Cryptococcus neoformans CNAG_05215 (BSD domain-containing protein) [J9VS01]

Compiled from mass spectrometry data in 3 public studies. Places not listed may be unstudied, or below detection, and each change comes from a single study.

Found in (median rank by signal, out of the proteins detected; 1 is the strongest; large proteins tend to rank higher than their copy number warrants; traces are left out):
• cultured cells | #1400 of 2700 (3 studies, 960 to 1700)

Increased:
• Cryptococcus neoformans KN99 cells; DMEM at 37°C and 5% CO2 vs YPD at 30°C, wild type: 3.1× (n=4)

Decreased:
• Cryptococcus neoformans serotype A strains cultured in YPD broth; latent isolate UgCl223 vs reference strain KN99α: 3.1× (n=4)